Title: PA5201 S1 motif domain-containing protein, Pseudomonas aeruginosa

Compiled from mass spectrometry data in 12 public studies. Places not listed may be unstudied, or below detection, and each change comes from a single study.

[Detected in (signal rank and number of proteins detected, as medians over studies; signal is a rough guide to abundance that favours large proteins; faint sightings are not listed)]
- cultured cells (Pseudomonas aeruginosa with Pseudomonas phage WCHPA-P1); #140 of 3400 (1 study)
- cultured cells (Pseudomonas aeruginosa with Pseudomonas phage phiKZ); #180 of 3000 (2 studies, 120 to 230)
- intracellular in epithelial cells (Pseudomonas aeruginosa with Homo sapiens); #250 of 4200 (1 study)
- cultured cells; #520 of 3100 (8 studies, middle half 300 to 980)

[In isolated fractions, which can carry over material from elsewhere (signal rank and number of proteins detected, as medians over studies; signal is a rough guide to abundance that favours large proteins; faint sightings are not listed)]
- cultured cells, soluble fraction; #270 of 2200 (1 study)
- cultured cells, extracellular vesicles; #270 of 1800 (1 study)